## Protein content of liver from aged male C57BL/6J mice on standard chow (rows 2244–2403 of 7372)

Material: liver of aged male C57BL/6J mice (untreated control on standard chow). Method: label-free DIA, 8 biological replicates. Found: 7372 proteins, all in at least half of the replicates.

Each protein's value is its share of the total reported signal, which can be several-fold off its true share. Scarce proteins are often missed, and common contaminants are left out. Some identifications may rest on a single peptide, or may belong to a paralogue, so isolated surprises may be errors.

| rank | symbol | accession | description | amount (ppm) | found in |
| --- | --- | --- | --- | --- | --- |
| 2244 | Tmem11 | Q8BK08 | Transmembrane protein 11, mitochondrial | 29 | 8/8 |
| 2245 | Bax | Q07813 | Apoptosis regulator BAX | 29 | 8/8 |
| 2246 | Gyg1 | Q9R062 | Glycogenin-1 | 29 | 8/8 |
| 2247 | Surf1 | P09925 | Surfeit locus protein 1 | 29 | 8/8 |
| 2248 | Zyx | Q62523 | Zyxin | 29 | 8/8 |
| 2249 | Pgam5 | Q8BX10 | Serine/threonine-protein phosphatase PGAM5, mitochondrial | 29 | 8/8 |
| 2250 | Myadm | O35682 | Myeloid-associated differentiation marker | 29 | 8/8 |
| 2251 | Tbrg4 | Q91YM4 | FAST kinase domain-containing protein 4 | 29 | 8/8 |
| 2252 | Ldb3 | Q9JKS4 | LIM domain-binding protein 3 | 29 | 5/8 |
| 2253 | Hdhd5 | Q91WM2 | Haloacid dehalogenase-like hydrolase domain-containing 5 | 29 | 8/8 |
| 2254 | Chmp5 | Q9D7S9 | Charged multivesicular body protein 5 | 29 | 8/8 |
| 2255 | Capn1 | O35350 | Calpain-1 catalytic subunit | 29 | 8/8 |
| 2256 | Rhog | P84096 | Rho-related GTP-binding protein RhoG | 29 | 8/8 |
| 2257 | Kpna6 | O35345 | Importin subunit alpha-7 | 29 | 8/8 |
| 2258 | Prpf8 | Q99PV0 | Pre-mRNA-processing-splicing factor 8 | 29 | 8/8 |
| 2259 | Igbp1 | Q61249 | Immunoglobulin-binding protein 1 | 29 | 8/8 |
| 2260 | Mrpl45 | Q9D0Q7 | Large ribosomal subunit protein mL45 | 29 | 8/8 |
| 2261 | Timm10 | P62073 | Mitochondrial import inner membrane translocase subunit Tim10 | 28 | 8/8 |
| 2262 | Hnrnpdl | Q9Z130 | Heterogeneous nuclear ribonucleoprotein D-like | 28 | 8/8 |
| 2263 | Rabggta | Q9JHK4 | Geranylgeranyl transferase type-2 subunit alpha | 28 | 8/8 |
| 2264 | Pex6 | Q99LC9 | Peroxisomal ATPase PEX6 | 28 | 8/8 |
| 2265 | Cfi | Q61129 | Complement factor I | 28 | 8/8 |
| 2266 | Lancl1 | O89112 | Glutathione S-transferase LANCL1 | 28 | 8/8 |
| 2267 | Gabarapl1 | Q8R3R8 | Gamma-aminobutyric acid receptor-associated protein-like 1 | 28 | 8/8 |
| 2268 | Smap2 | Q7TN29 | Stromal membrane-associated protein 2 | 28 | 8/8 |
| 2269 | Sfxn5 | Q925N0 | Sideroflexin-5 | 28 | 8/8 |
| 2270 | Jagn1 | Q5XKN4 | Protein jagunal homolog 1 | 28 | 8/8 |
| 2271 | Nrdc | Q8BHG1 | Nardilysin | 28 | 8/8 |
| 2272 | Nhlrc2 | Q8BZW8 | NHL repeat-containing protein 2 | 28 | 8/8 |
| 2273 | Fam98b | Q80VD1 | Protein FAM98B | 28 | 8/8 |
| 2274 | Sugt1 | Q9CX34 | Protein SGT1 homolog | 28 | 8/8 |
| 2275 | Agfg2 | Q80WC7 | Arf-GAP domain and FG repeat-containing protein 2 | 28 | 8/8 |
| 2276 | Nolc1 | E9Q5C9 | Nucleolar and coiled-body phosphoprotein 1 | 28 | 8/8 |
| 2277 | Lyz2 | P08905 | Lysozyme C-2 | 28 | 8/8 |
| 2278 | Ero1b | Q8R2E9 | ERO1-like protein beta | 28 | 8/8 |
| 2279 | Snta1/Sntb2/Sntb1 | Q61234 | Alpha-1-syntrophin | 28 | 8/8 |
| 2280 | Naa15 | Q80UM3 | N-alpha-acetyltransferase 15, NatA auxiliary subunit | 28 | 8/8 |
| 2281 | L3hypdh | Q9CXA2 | Trans-L-3-hydroxyproline dehydratase | 28 | 8/8 |
| 2282 | Pam16 | Q9CQV1 | Mitochondrial import inner membrane translocase subunit TIM16 | 28 | 8/8 |
| 2283 | Arhgdib | Q61599 | Rho GDP-dissociation inhibitor 2 | 28 | 8/8 |
| 2284 | Plbd2 | Q3TCN2 | Putative phospholipase B-like 2 | 28 | 8/8 |
| 2285 | Top2b | Q64511 | DNA topoisomerase 2-beta | 28 | 8/8 |
| 2286 | Mtnd5 | P03921 | NADH-ubiquinone oxidoreductase chain 5 | 28 | 8/8 |
| 2287 | Mrpl49 | Q9CQ40 | Large ribosomal subunit protein mL49 | 28 | 8/8 |
| 2288 | Pdk1 | Q8BFP9 | [Pyruvate dehydrogenase (acetyl-transferring)] kinase isozyme 1, mitochondrial | 28 | 8/8 |
| 2289 | Bdh2 | Q8JZV9 | Dehydrogenase/reductase SDR family member 6 | 28 | 8/8 |
| 2290 | Mrps23 | Q8VE22 | Small ribosomal subunit protein mS23 | 28 | 8/8 |
| 2291 | Hmga1 | P17095 | High mobility group protein HMG-I/HMG-Y | 28 | 8/8 |
| 2292 | Naa50 | Q6PGB6 | N-alpha-acetyltransferase 50 | 28 | 8/8 |
| 2293 | Ufsp2 | Q99K23 | Ufm1-specific protease 2 | 28 | 8/8 |
| 2294 | Mov10 | P23249 | Putative helicase MOV-10 | 28 | 8/8 |
| 2295 | Tmx2 | Q9D710 | Thioredoxin-related transmembrane protein 2 | 28 | 8/8 |
| 2296 | Mecp2 | Q9Z2D6 | Methyl-CpG-binding protein 2 | 28 | 8/8 |
| 2297 | Hras | Q61411 | GTPase HRas | 28 | 8/8 |
| 2298 | Nceh1 | Q8BLF1 | Neutral cholesterol ester hydrolase 1 | 28 | 8/8 |
| 2299 | Nudt2 | P56380 | Bis(5'-nucleosyl)-tetraphosphatase [asymmetrical] | 27 | 8/8 |
| 2300 | Srd5a1 | Q68FF9 | 3-oxo-5-alpha-steroid 4-dehydrogenase 1 | 27 | 8/8 |
| 2301 | Dtd1 | Q9DD18 | D-aminoacyl-tRNA deacylase 1 | 27 | 8/8 |
| 2302 | Slc25a16 | Q8C0K5 | Solute carrier family 25 member 16 | 27 | 8/8 |
| 2303 | Angptl6 | Q8R0Z6 | Angiopoietin-related protein 6 | 27 | 8/8 |
| 2304 | Umps | P13439 | Uridine 5'-monophosphate synthase | 27 | 8/8 |
| 2305 | Xpnpep1 | Q6P1B1 | Xaa-Pro aminopeptidase 1 | 27 | 8/8 |
| 2306 | Tmem167a | Q9CR64 | Protein kish-A | 27 | 8/8 |
| 2307 | Ciapin1 | Q8WTY4 | Anamorsin | 27 | 8/8 |
| 2308 | Pef1 | Q8BFY6 | Peflin | 27 | 8/8 |
| 2309 | Hnrnpll | Q921F4 | Heterogeneous nuclear ribonucleoprotein L-like | 27 | 8/8 |
| 2310 | Dguok | Q9QX60 | Deoxyguanosine kinase, mitochondrial | 27 | 8/8 |
| 2311 | Arrb1 | Q8BWG8 | Beta-arrestin-1 | 27 | 8/8 |
| 2312 | Nup93 | Q8BJ71 | Nuclear pore complex protein Nup93 | 27 | 8/8 |
| 2313 | Mindy1 | Q76LS9 | Ubiquitin carboxyl-terminal hydrolase MINDY-1 | 27 | 8/8 |
| 2314 | Fkbp11 | Q9D1M7 | Peptidyl-prolyl cis-trans isomerase FKBP11 | 27 | 8/8 |
| 2315 | Znf638 | Q61464 | Zinc finger protein 638 | 27 | 8/8 |
| 2316 | Cavin1 | O54724 | Caveolae-associated protein 1 | 27 | 8/8 |
| 2317 | Arl1 | P61211 | ADP-ribosylation factor-like protein 1 | 27 | 8/8 |
| 2318 | Psme3 | P61290 | Proteasome activator complex subunit 3 | 27 | 8/8 |
| 2319 | Ptges2 | Q8BWM0 | Prostaglandin E synthase 2 | 27 | 8/8 |
| 2320 | Tns3/Tns2 | Q5SSZ5 | Tensin-3 | 27 | 8/8 |
| 2321 | Chmp1b1/Chmp1b2 | Q99LU0 | Charged multivesicular body protein 1B1 | 27 | 8/8 |
| 2322 | Prkar1a | Q9DBC7 | cAMP-dependent protein kinase type I-alpha regulatory subunit | 27 | 8/8 |
| 2323 | Ecpas | Q6PDI5 | Proteasome adapter and scaffold protein ECM29 | 27 | 8/8 |
| 2324 | Tmem43 | Q9DBS1 | Transmembrane protein 43 | 27 | 8/8 |
| 2325 | Abhd6 | Q8R2Y0 | Monoacylglycerol lipase ABHD6 | 27 | 8/8 |
| 2326 | Dap | Q91XC8 | Death-associated protein 1 | 27 | 8/8 |
| 2327 | Hcfc1 | Q61191 | Host cell factor 1 | 27 | 8/8 |
| 2328 | Dcps | Q9DAR7 | m7GpppX diphosphatase | 27 | 8/8 |
| 2329 | Mrpl39 | Q9JKF7 | Large ribosomal subunit protein mL39 | 27 | 8/8 |
| 2330 | Mvk | Q9R008 | Mevalonate kinase | 27 | 8/8 |
| 2331 | Mmaa | Q8C7H1 | Methylmalonic aciduria type A homolog, mitochondrial | 27 | 8/8 |
| 2332 | Rcc1 | Q8VE37 | Regulator of chromosome condensation | 27 | 8/8 |
| 2333 | Amfr | Q9R049 | E3 ubiquitin-protein ligase AMFR | 27 | 8/8 |
| 2334 | Ppp6r3 | Q922D4 | Serine/threonine-protein phosphatase 6 regulatory subunit 3 | 27 | 8/8 |
| 2335 | Ddx21 | Q9JIK5 | Nucleolar RNA helicase 2 | 27 | 8/8 |
| 2336 | Sult1c2 | Q9D939 | Sulfotransferase 1C2 | 27 | 8/8 |
| 2337 | Ap1s1 | P61967 | AP-1 complex subunit sigma-1A | 27 | 8/8 |
| 2338 | Mrpl24 | Q9CQ06 | Large ribosomal subunit protein uL24m | 27 | 8/8 |
| 2339 | Stim1 | P70302 | Stromal interaction molecule 1 | 27 | 8/8 |
| 2340 | Aup1 | P70295 | Lipid droplet-regulating VLDL assembly factor AUP1 | 27 | 8/8 |
| 2341 | Sart1 | Q9Z315 | U4/U6.U5 tri-snRNP-associated protein 1 | 27 | 8/8 |
| 2342 | Mrps31 | Q61733 | Small ribosomal subunit protein mS31 | 27 | 8/8 |
| 2343 | Snx6/Snx5 | Q6P8X1 | Sorting nexin-6 | 27 | 8/8 |
| 2344 | Inhca | Q9DBD0 | Inhibitor of carbonic anhydrase | 27 | 8/8 |
| 2345 | Snap47 | Q8R570 | Synaptosomal-associated protein 47 | 27 | 8/8 |
| 2346 | Nsun2 | Q1HFZ0 | RNA cytosine C(5)-methyltransferase NSUN2 | 27 | 8/8 |
| 2347 | Gnpda1 | O88958 | Glucosamine-6-phosphate deaminase 1 | 27 | 8/8 |
| 2348 | Flot1 | O08917 | Flotillin-1 | 27 | 8/8 |
| 2349 | Ipo5 | Q8BKC5 | Importin-5 | 26 | 8/8 |
| 2350 | Emc10 | Q3TAS6 | ER membrane protein complex subunit 10 | 26 | 8/8 |
| 2351 | Pck2/Pck1 | Q8BH04 | Phosphoenolpyruvate carboxykinase [GTP], mitochondrial | 26 | 8/8 |
| 2352 | Nhp2 | Q9CRB2 | H/ACA ribonucleoprotein complex subunit 2 | 26 | 8/8 |
| 2353 | Ei24 | Q61070 | Etoposide-induced protein 2.4 | 26 | 8/8 |
| 2354 | Nipsnap2 | O55126 | Protein NipSnap homolog 2 | 26 | 8/8 |
| 2355 | Lrrc47 | Q505F5 | Leucine-rich repeat-containing protein 47 | 26 | 8/8 |
| 2356 | Tjp2 | Q9Z0U1 | Tight junction protein 2 | 26 | 8/8 |
| 2357 | Fetub | Q9QXC1 | Fetuin-B | 26 | 8/8 |
| 2358 | Gmfb/Gmfg | Q9CQI3 | Glia maturation factor beta | 26 | 8/8 |
| 2359 | Prcp | Q7TMR0 | Lysosomal Pro-X carboxypeptidase | 26 | 8/8 |
| 2360 | Tfr2 | Q9JKX3 | Transferrin receptor protein 2 | 26 | 8/8 |
| 2361 | Sel1l | Q9Z2G6 | Protein sel-1 homolog 1 | 26 | 8/8 |
| 2362 | Tom1 | O88746 | Target of Myb1 membrane trafficking protein | 26 | 8/8 |
| 2363 | Drc3 | Q9D5E4 | Dynein regulatory complex subunit 3 | 26 | 6/8 |
| 2364 | Flot2 | Q60634 | Flotillin-2 | 26 | 8/8 |
| 2365 | Crat | P47934 | Carnitine O-acetyltransferase | 26 | 8/8 |
| 2366 | Vps26b | Q8C0E2 | Vacuolar protein sorting-associated protein 26B | 26 | 8/8 |
| 2367 | Myo1d | Q5SYD0 | Unconventional myosin-Id | 26 | 8/8 |
| 2368 | Mrpl47 | Q8K2Y7 | Large ribosomal subunit protein uL29m | 26 | 8/8 |
| 2369 | Dus2 | Q9D7B1 | tRNA-dihydrouridine(20) synthase [NAD(P)+]-like | 26 | 8/8 |
| 2370 | Xpo7 | Q9EPK7 | Exportin-7 | 26 | 8/8 |
| 2371 | Sf3b6 | P59708 | Splicing factor 3B subunit 6 | 26 | 8/8 |
| 2372 | Mb | P04247 | Myoglobin | 26 | 8/8 |
| 2373 | Numb | Q9QZS3 | Protein numb homolog | 26 | 8/8 |
| 2374 | Ero1a | Q8R180 | ERO1-like protein alpha | 26 | 8/8 |
| 2375 | Nudt4 | Q8R2U6 | Diphosphoinositol polyphosphate phosphohydrolase 2 | 26 | 8/8 |
| 2376 | Prpsap2/Prpsap1 | Q8R574 | Phosphoribosyl pyrophosphate synthase-associated protein 2 | 26 | 8/8 |
| 2377 | Flrt3 | Q8BGT1 | Leucine-rich repeat transmembrane protein FLRT3 | 26 | 6/8 |
| 2378 | Lyn | P25911 | Tyrosine-protein kinase Lyn | 26 | 8/8 |
| 2379 | Mycbp | Q9EQS3 | c-Myc-binding protein | 26 | 7/8 |
| 2380 | Palld | Q9ET54 | Palladin | 26 | 8/8 |
| 2381 | Clpb | Q60649 | Mitochondrial disaggregase | 26 | 8/8 |
| 2382 | Rbm47 | Q91WT8 | RNA-binding protein 47 | 26 | 8/8 |
| 2383 | Mt-Cyb | P00158 | Cytochrome b | 26 | 8/8 |
| 2384 | Sra1 | Q80VJ2 | Steroid receptor RNA activator 1 | 26 | 8/8 |
| 2385 | Dcaf8 | Q8N7N5 | DDB1- and CUL4-associated factor 8 | 26 | 8/8 |
| 2386 | Ythdf3 | Q8BYK6 | YTH domain-containing family protein 3 | 26 | 8/8 |
| 2387 | Aip | O08915 | AH receptor-interacting protein | 26 | 8/8 |
| 2388 | Sap18 | O55128 | Histone deacetylase complex subunit SAP18 | 26 | 8/8 |
| 2389 | Rbm46/A1cf/Rbm47 | P86049 | Probable RNA-binding protein 46 | 26 | 6/8 |
| 2390 | Odr4 | Q4PJX1 | Protein odr-4 homolog | 26 | 8/8 |
| 2391 | Acmsd | Q8R519 | 2-amino-3-carboxymuconate-6-semialdehyde decarboxylase | 26 | 8/8 |
| 2392 | Phkb | Q7TSH2 | Phosphorylase b kinase regulatory subunit beta | 26 | 8/8 |
| 2393 | Dsg2 | O55111 | Desmoglein-2 | 26 | 8/8 |
| 2394 | Tbl2 | Q9R099 | Transducin beta-like protein 2 | 26 | 8/8 |
| 2395 | Slco1a4/Slco1a1 | Q9EP96 | Solute carrier organic anion transporter family member 1A4 | 26 | 8/8 |
| 2396 | Coa7 | Q921H9 | Cytochrome c oxidase assembly factor 7 | 26 | 8/8 |
| 2397 | Saysd1 | Q8K190 | SAYSvFN domain-containing protein 1 | 26 | 8/8 |
| 2398 | Atp11a/Atp11c | P98197 | Phospholipid-transporting ATPase IH | 26 | 8/8 |
| 2399 | Mrpl41 | Q9CQN7 | Large ribosomal subunit protein mL41 | 26 | 8/8 |
| 2400 | Dsp | E9Q557 | Desmoplakin | 26 | 8/8 |
| 2401 | Ostf1 | Q62422 | Osteoclast-stimulating factor 1 | 26 | 8/8 |
| 2402 | Lancl2 | Q9JJK2 | LanC-like protein 2 | 26 | 8/8 |
| 2403 | Slmap | Q3URD3 | Sarcolemmal membrane-associated protein | 26 | 8/8 |